# Os03g0251500 V-type proton ATPase subunit a in Oryza sativa

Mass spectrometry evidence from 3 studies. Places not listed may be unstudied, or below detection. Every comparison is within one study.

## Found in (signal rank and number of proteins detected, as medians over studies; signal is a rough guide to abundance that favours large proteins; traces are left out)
seedling | rank 2500 of 4200 (1 study)
leaf | rank 3500 of 7700 (2 studies, 2700 to 4300)

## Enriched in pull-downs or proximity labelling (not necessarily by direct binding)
pull-down from GPX1-overexpressing line vs wild type [pull-downs from native extracts of 2-week-old rice seedlings]: 3.6× (n=3)